**etfA – electron transfer flavoprotein, alpha subunit, Mycolicibacterium smegmatis**

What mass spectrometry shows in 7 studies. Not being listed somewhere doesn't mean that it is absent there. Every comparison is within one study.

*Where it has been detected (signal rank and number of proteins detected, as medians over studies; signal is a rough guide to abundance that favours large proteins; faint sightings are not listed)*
* cultured cells | rank 34 of 3200 (6 studies, 7 to 80)

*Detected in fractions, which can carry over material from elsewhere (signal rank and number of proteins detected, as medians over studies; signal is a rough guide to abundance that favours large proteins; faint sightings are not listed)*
* cultured cells, ribosomes | rank 74 of 3100 (1 study)
* cultured cells, soluble fraction | rank 94 of 1600 (1 study)